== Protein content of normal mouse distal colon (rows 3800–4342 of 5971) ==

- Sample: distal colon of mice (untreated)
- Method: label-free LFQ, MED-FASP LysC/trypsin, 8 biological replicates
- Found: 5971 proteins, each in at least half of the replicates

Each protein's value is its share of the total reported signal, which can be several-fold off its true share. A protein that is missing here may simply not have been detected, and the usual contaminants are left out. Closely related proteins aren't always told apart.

Gse1: 14 ppm; Mpp7: 14 ppm; Fmo4: 14 ppm; Nccrp1: 14 ppm; Clcc1: 14 ppm; Cdk11b: 14 ppm; Dnajb2: 14 ppm; Cdk9: 14 ppm; Dhx16: 14 ppm; Ublcp1: 14 ppm; Dctpp1: 14 ppm; Pick1: 14 ppm; Mrpl18: 14 ppm, found in 7 of 8; Atp8a1: 14 ppm; Chchd6: 14 ppm; Cnot11: 14 ppm; Ppt2: 14 ppm; Itih2: 14 ppm; Tbc1d13: 14 ppm; Emc8: 14 ppm; Igtp: 14 ppm; Galt: 14 ppm; Lmbrd2: 14 ppm; Aebp1: 14 ppm; Itgb2: 14 ppm; Agpat5: 14 ppm; Rprd2: 14 ppm.
Clpb: 14 ppm; Slc39a7: 14 ppm, found in 6 of 8; Agap1: 14 ppm; Tmem165: 14 ppm; Gbp7: 14 ppm; Acyp1: 14 ppm; Nelfcd: 14 ppm; Serpina3n: 14 ppm; Cryab: 14 ppm; Fars2: 14 ppm; B3galt6: 14 ppm; Nfic: 14 ppm; Brd2: 14 ppm; Epb41l4b: 14 ppm; Necap1: 14 ppm; Nhlrc3: 14 ppm; Syn2: 14 ppm; Fat1: 14 ppm; Yy1: 14 ppm; Tspan13: 14 ppm; Hdhd5: 14 ppm; Col5a2: 14 ppm; Alg9: 14 ppm; Cox15: 14 ppm; Ncor1: 14 ppm; Exosc3: 14 ppm; Fa2h: 14 ppm.
Dcaf11: 14 ppm; Basp1: 14 ppm; Nt5c2: 14 ppm; Rasip1: 14 ppm; Gripap1: 14 ppm; Lims2: 14 ppm; Ints8: 14 ppm; Mycbp2: 14 ppm; Gbp3: 14 ppm; Fnbp1l: 14 ppm; Snapin: 14 ppm; Trim56: 14 ppm; Mon1b: 14 ppm; Pxdn: 14 ppm; Ankrd17: 14 ppm; Selenom: 14 ppm; Sptb: 14 ppm, found in 7 of 8; Abcb11: 14 ppm, found in 6 of 8; IntS13: 14 ppm, found in 7 of 8; Nlrc4: 14 ppm; Dmac1: 14 ppm; Upf2: 14 ppm; Nek7: 14 ppm; P06330 (Ig heavy chain V region AC38 205.12): 14 ppm; Ptk2b: 14 ppm; Papola: 14 ppm; Rai14: 14 ppm.
Rgs10: 14 ppm; Otud4: 14 ppm; Gmfg: 14 ppm; Bloc1s3: 14 ppm; Fer1l6: 14 ppm; Erbb3: 14 ppm; Znf654: 14 ppm, found in 4 of 8; Wdr37: 14 ppm; Hccs: 14 ppm; Dhdh: 14 ppm; Myo1g: 14 ppm; Hcfc2: 14 ppm, found in 7 of 8; Q8VE95 (UPF0598 protein C8orf82 homolog): 14 ppm; Amt: 14 ppm; Srsf11: 14 ppm; Prkci: 14 ppm; Ptpn1: 14 ppm; Ddr1: 13 ppm; Cbl: 13 ppm; Elp2: 13 ppm; Stk17b: 13 ppm; Aip: 13 ppm; Pym1: 13 ppm; Insr: 13 ppm; Xrn1: 13 ppm; Txnip: 13 ppm; Irgm2: 13 ppm.
Inpp5d: 13 ppm; Atp1a2/Atp1a3: 13 ppm; Dtna: 13 ppm; Dab2ip: 13 ppm; Mix23: 13 ppm; Brk1: 13 ppm; Tubal3: 13 ppm; Msrb3: 13 ppm; Gyg1: 13 ppm; Hax1: 13 ppm; Daam1: 13 ppm; Apob: 13 ppm; Ankhd1: 13 ppm; Ubr2: 13 ppm; Rfc3: 13 ppm; Ints2: 13 ppm; Mapk9: 13 ppm; Slc37a4: 13 ppm; Aga: 13 ppm; Tra2a: 13 ppm; Trappc4: 13 ppm; Uck1: 13 ppm; Uck2: 13 ppm; Nob1: 13 ppm; Stim2: 13 ppm; Mepce: 13 ppm; Abcd1: 13 ppm.
Eloa: 13 ppm; Bche: 13 ppm; Rad50: 13 ppm; Cnot2: 13 ppm; Hsbp1: 13 ppm; Slc25a51: 13 ppm; Serf2: 13 ppm; Yipf2: 13 ppm; Fibp: 13 ppm; Pecr: 13 ppm; Atp2b3: 13 ppm; Slc1a4: 13 ppm; Hexim1: 13 ppm; Nt5dc3: 13 ppm; Esrra: 13 ppm; Map1b: 13 ppm; Yipf1: 13 ppm; Nudcd2: 13 ppm; Ttc7a: 13 ppm; Atg3: 13 ppm; Cd74: 13 ppm; Xpot: 13 ppm; Pltp: 13 ppm; Tecpr1: 13 ppm; Pisd: 13 ppm; Exosc7: 13 ppm; Mtmr12: 13 ppm.
Vbp1: 13 ppm; Osbpl9: 13 ppm; Sdcbp2: 13 ppm; Nudt16l1: 13 ppm; Dhcr24: 13 ppm; Trappc1: 13 ppm; Ergic3: 13 ppm; Arl2: 13 ppm; Sap130: 13 ppm; Stat5b: 13 ppm; Timm29: 13 ppm; Afg2a: 13 ppm, found in 6 of 8; Isg15: 13 ppm; Tmf1: 13 ppm; Tars3: 13 ppm; Mlf2: 13 ppm; Strip1: 13 ppm; Utp20: 13 ppm; Serpinb9: 13 ppm; Clstn1: 13 ppm, found in 6 of 8; Tab1: 13 ppm; Snrpc: 13 ppm; Ap1m1: 13 ppm; Cbfb: 13 ppm; Cutc: 13 ppm; Hddc2: 13 ppm; Tox4: 13 ppm.
Ppp1r14d: 13 ppm; Thyn1: 13 ppm; Map3k20: 13 ppm; Bpgm: 12 ppm; Pelo: 12 ppm; Gbp9: 12 ppm; Nedd8: 12 ppm; Armh3: 12 ppm; Kidins220: 12 ppm; Pdcd11: 12 ppm; Hdac2: 12 ppm; Bud31: 12 ppm; Mrps14: 12 ppm; Ash2l: 12 ppm; Ankzf1: 12 ppm; Pld4: 12 ppm; Ddx27: 12 ppm; Ptk2: 12 ppm; Lyrm4: 12 ppm; Gtf2h4: 12 ppm; Hgsnat: 12 ppm; Sowahb: 12 ppm; Cyp2f2: 12 ppm; Gcc1: 12 ppm; Hmg20a: 12 ppm; Ccdc186: 12 ppm; Ppp1r9b: 12 ppm.
Tbc1d22a: 12 ppm; Chid1: 12 ppm; Clns1a: 12 ppm; Icam1: 12 ppm; Cldn15: 12 ppm; Pwp1: 12 ppm; Igkv4-57: 12 ppm, found in 7 of 8; Gng10: 12 ppm; Fdft1: 12 ppm; Syvn1: 12 ppm; Pes1: 12 ppm; Mpp1: 12 ppm; Osbpl2: 12 ppm; Trim47: 12 ppm; Exosc9: 12 ppm; Nagpa: 12 ppm; Enpp3: 12 ppm; Serping1: 12 ppm; Ubap2: 12 ppm; Fbxo6: 12 ppm; Echdc3: 12 ppm; Clp1: 12 ppm; Mtfr1l: 12 ppm; Ankmy2: 12 ppm; Tmem236: 12 ppm; Hook2: 12 ppm; Fabp5: 12 ppm.
Kdsr: 12 ppm; Ei24: 12 ppm; Wdfy1: 12 ppm; Mtpap: 12 ppm; Slc35a4: 12 ppm; Sdf2: 12 ppm; Ptprg: 12 ppm; Tyk2: 12 ppm; Dgat1: 12 ppm; Fkbp11: 12 ppm; Kiaa0319l: 12 ppm; Pik3r1: 12 ppm; Vipas39: 12 ppm; Gtf2f1: 12 ppm; Znf638: 12 ppm; Cdc23: 12 ppm; Gnao1: 12 ppm; Ythdf1: 12 ppm; Glipr2: 12 ppm; Plscr1: 12 ppm, found in 7 of 8; Pdpr: 12 ppm; Rasa1: 12 ppm; Tomm20: 12 ppm; Esrp2: 12 ppm; Paip2: 12 ppm, found in 7 of 8; Usp3: 12 ppm; Fundc2: 12 ppm.
Wbp2: 12 ppm; Sptbn2: 12 ppm; Dock8: 12 ppm; Rasa4: 12 ppm; Dhrs3: 12 ppm; Cggbp1: 12 ppm; Tmt1a2: 12 ppm; Gnl3: 12 ppm; Renbp: 12 ppm; Mettl16: 12 ppm; Gabpa: 12 ppm; Grsf1: 12 ppm, found in 7 of 8; Cfap20: 12 ppm; Irak4: 12 ppm; Chmp4c: 12 ppm; Aldh1a3: 12 ppm; Dhrs13: 12 ppm; Aff1: 12 ppm, found in 7 of 8; Acad12: 12 ppm; Fnbp1: 12 ppm; Nrbp1: 12 ppm; Cnot3: 12 ppm; Pecam1: 12 ppm, found in 7 of 8; Ints9: 12 ppm; Septin6: 12 ppm; Tmem9b: 12 ppm; Rtn4ip1: 11 ppm.
Aif1: 11 ppm; Afg1l: 11 ppm; Sp1: 11 ppm; Eed: 11 ppm; Polr2g: 11 ppm; Emg1: 11 ppm; Fastkd2: 11 ppm; Cyth1: 11 ppm; Parp3: 11 ppm; Tmem186: 11 ppm; Blnk: 11 ppm; Lgals8: 11 ppm, found in 7 of 8; Cd47: 11 ppm; Nck2: 11 ppm; Dguok: 11 ppm; Cfdp1: 11 ppm; Wnk1: 11 ppm; Rpf2: 11 ppm; Stag1: 11 ppm; Ncdn: 11 ppm; Pdzd8: 11 ppm; Tvp23b: 11 ppm; Ica1: 11 ppm; Dennd2d: 11 ppm; Pycr1: 11 ppm; Nr3c1: 11 ppm; Osbpl7: 11 ppm.
Gucy1b1: 11 ppm; Nol9: 11 ppm; Naa35: 11 ppm; Ttc9c: 11 ppm; Anapc7: 11 ppm; Ipo11: 11 ppm; Ifrd2: 11 ppm; Tbc1d2: 11 ppm; Tmem256: 11 ppm, found in 6 of 8; Cnot10: 11 ppm; Arhgef11: 11 ppm; Capn9: 11 ppm; Ecsit: 11 ppm; Cobl: 11 ppm; Trappc10: 11 ppm; Stx17: 11 ppm; Wls: 11 ppm; Atg2a: 11 ppm; Derpc: 11 ppm; Adnp: 11 ppm; Nek9: 11 ppm; Lsm12: 11 ppm; Psmg4: 11 ppm; Amacr: 11 ppm; Tusc3: 11 ppm; Itpr1: 11 ppm; Mtif2: 11 ppm.
Coq3: 11 ppm; Arap2: 11 ppm; Il10rb: 11 ppm; Anapc4: 11 ppm; Hdac6: 11 ppm; Lyar: 11 ppm; Ciao3: 11 ppm; Slc37a1: 11 ppm; Rcor1: 11 ppm; Itgam: 11 ppm; Synrg: 11 ppm; Gnai1: 11 ppm; Q6PIU9 (Uncharacterized protein FLJ45252 homolog): 11 ppm; Alox15: 11 ppm; Os9: 11 ppm; Agpat3: 11 ppm; Erlec1: 11 ppm; Sncg: 11 ppm; Fcgrt: 11 ppm; Sfxn2: 11 ppm; Cdk2: 11 ppm; Snx17: 11 ppm; Abhd4: 11 ppm; Rnase4: 11 ppm; Casz1: 11 ppm; Ssu72: 11 ppm; Lgr4: 11 ppm.
Acp3: 11 ppm; Fhl2: 11 ppm; Aamdc: 11 ppm, found in 7 of 8; Lpcat1: 11 ppm; Man1b1: 11 ppm; Snap29: 11 ppm; Rrp9: 11 ppm; Rwdd1: 11 ppm; Parp10: 11 ppm; Vti1b: 11 ppm; Abhd17b: 11 ppm; Mrps18b: 11 ppm, found in 7 of 8; Limd1: 11 ppm; Atp2c1: 11 ppm; Ydjc: 11 ppm; Ppp1r21: 11 ppm; Aktip: 11 ppm; Arl3: 11 ppm; Lamtor4: 11 ppm, found in 6 of 8; Mios: 11 ppm; Atpaf2: 11 ppm; Mthfsl: 11 ppm; Unc13b: 11 ppm; Jpt2: 11 ppm; Tmem14c: 11 ppm, found in 6 of 8; Iqsec1: 11 ppm; Klf4: 11 ppm.
Nt5e: 11 ppm; Timm9: 11 ppm; Wdr5: 10 ppm; Pet100: 10 ppm; Mettl13: 10 ppm, found in 7 of 8; Ubxn7: 10 ppm; Rbbp6: 10 ppm; Ylpm1: 10 ppm; Tubgcp3: 10 ppm; Scaf11: 10 ppm; Adap1: 10 ppm; Coq4: 10 ppm; Mical2: 10 ppm; Lsm14b: 10 ppm; 2200002D01Rik: 10 ppm, found in 7 of 8; Rcn1: 10 ppm; Khk: 10 ppm; Znf598: 10 ppm; Inpp4a: 10 ppm; Mxra8: 10 ppm; Parg: 10 ppm; Ppp2r1b: 10 ppm; Ddx47: 10 ppm; Iws1: 10 ppm; Trmt5: 10 ppm; Snx18: 10 ppm; Pank1: 10 ppm.
Atp6ap1: 10 ppm; Timm23: 10 ppm; Usp8: 10 ppm; Serpinf2: 10 ppm; Tfcp2l1: 10 ppm; Gpx7: 10 ppm; Tom1l1: 10 ppm; Pip4k2a: 10 ppm; Luc7l: 10 ppm; Tubgcp2: 10 ppm; Clasp1: 10 ppm; Zc3h4: 10 ppm; Nol3: 10 ppm; Grk6: 10 ppm; Inpp5b: 10 ppm; Entpd7: 10 ppm; Dr1: 10 ppm; Ifi27l2b: 10 ppm; Csnk1g3/Csnk1g2: 10 ppm; Ndufaf4: 10 ppm; Gabarap: 10 ppm; Atg5: 10 ppm; Alg11: 10 ppm; Cyp2d26: 10 ppm; Mrpl30: 10 ppm; Wdr36: 10 ppm; Abcc4: 10 ppm.
Tubg1: 10 ppm; Septin4: 10 ppm; Raf1: 10 ppm; Smndc1: 10 ppm; Mrpl48: 10 ppm; Nr2f6: 10 ppm; Ints10: 10 ppm; St6galnac2: 10 ppm; Shc1: 10 ppm; Pard3: 10 ppm; Nubp2: 10 ppm; Slc25a17: 10 ppm; Gpr107: 10 ppm; Cfd: 10 ppm; Qsox2: 9.9 ppm; Fam83b: 9.9 ppm; Qrich1: 9.9 ppm; Slc12a8: 9.9 ppm; Polr2h: 9.9 ppm, found in 5 of 8; Unc119b: 9.9 ppm; Gm28036: 9.9 ppm; Ube2g1: 9.9 ppm; Trim36: 9.9 ppm; Cd109: 9.8 ppm; Ncbp3: 9.8 ppm; Prnp: 9.8 ppm; Espn: 9.8 ppm.
Vav1: 9.8 ppm; Utp11: 9.8 ppm; Fxn: 9.8 ppm; Higd1a: 9.8 ppm; Sbf2: 9.8 ppm; Kif1c: 9.8 ppm; Npc1: 9.7 ppm; Wdr4: 9.7 ppm; Wdr44: 9.7 ppm; Osbpl11: 9.7 ppm; Ankrd28: 9.7 ppm; Gng2: 9.7 ppm; Zfyve1: 9.7 ppm; Oxnad1: 9.7 ppm; Pi4k2a: 9.7 ppm; Ddx50: 9.7 ppm; Hp: 9.7 ppm; Fbxo3: 9.7 ppm; Zyg11b: 9.7 ppm; Urgcp: 9.7 ppm; Il16: 9.6 ppm; Ube2h: 9.6 ppm; Asap2: 9.6 ppm; Slco2a1: 9.6 ppm; Exoc6b: 9.6 ppm; Irag1: 9.6 ppm; Dgkz: 9.6 ppm.
Mapkapk3: 9.6 ppm; Ptp4a1: 9.6 ppm; Pals1: 9.5 ppm; Mrps25: 9.5 ppm; Nup37: 9.5 ppm; Sf3b5: 9.5 ppm; Kif3b: 9.5 ppm; Rbck1: 9.5 ppm; Rbm5: 9.5 ppm; Hdac10: 9.5 ppm; Fn3krp: 9.5 ppm; Efnb2: 9.5 ppm; Lztfl1: 9.5 ppm; Tor1a: 9.4 ppm; Nup35: 9.4 ppm; Pcolce: 9.4 ppm; Rbbp5: 9.4 ppm; Cfi: 9.4 ppm; Mrps18a: 9.4 ppm; Rpap3: 9.4 ppm; Selenok: 9.4 ppm; Gns: 9.4 ppm; Tmem30a: 9.3 ppm; Cep170b: 9.3 ppm; Supt4h1b/Supt4h1a: 9.3 ppm; Mospd2: 9.3 ppm; Fntb: 9.3 ppm.
Sdcbp: 9.3 ppm; Mff: 9.3 ppm; Atg16l1: 9.3 ppm.